Serum small molecules in adolescent boys versus girls, positive-mode LC-MS

Serum from adolescent boys and girls in a birth cohort was compared by untargeted reversed-phase liquid chromatography–mass spectrometry in positive ionization mode. One aim of the study was to find sex differences in circulating metabolites during adolescence, when sex hormone levels diverge with puberty. The cohort was assembled to study exposure to endocrine-disrupting chemicals and sexual maturation.

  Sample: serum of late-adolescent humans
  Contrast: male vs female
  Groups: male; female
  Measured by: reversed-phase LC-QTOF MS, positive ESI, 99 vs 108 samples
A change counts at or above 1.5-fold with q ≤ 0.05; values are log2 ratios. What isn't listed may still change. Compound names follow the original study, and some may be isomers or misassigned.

Of 113 compounds compared, 1 was higher and none lower in “male” than in “female”.

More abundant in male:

| molecule | log2 fold change | same direction in |
| --- | --- | --- |
| Testosterone | +1.4 | 81/89 |

Testosterone, the main male sex steroid produced by the testes after puberty, is higher in boys, consistent with their pubertal stage.